Title: PF3D7_1419400 – Uncharacterized protein, Plasmodium falciparum

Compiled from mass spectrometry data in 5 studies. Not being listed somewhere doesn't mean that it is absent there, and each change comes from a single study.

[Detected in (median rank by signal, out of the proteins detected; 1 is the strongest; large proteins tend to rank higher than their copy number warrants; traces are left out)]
  gametocytes [no. 1500 of 4300 (1 study)]
  cultured cells [no. 1500 of 3800 (2 studies, 1300 to 1800)]
  asexual blood stage (Plasmodium falciparum with Homo sapiens) [no. 2000 of 5900 (1 study)]
  cultured cells (Plasmodium falciparum with Homo sapiens) [no. 1300 of 2500 (1 study)]

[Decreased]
  GD1 knockout vs wild type, day 5, in Plasmodium falciparum gametocytes in cultured human red blood cells: 1.5× (n=5)

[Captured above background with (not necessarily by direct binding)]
  PhIL1-BirA-GFP with biotin vs wild-type 3D7 with biotin, in streptavidin pull-downs from Plasmodium falciparum PfPhIL1-BirA-GFP blood-stage parasites vs streptavidin pull-downs from Plasmodium falciparum 3D7 blood-stage parasites: 2.4× (n=2)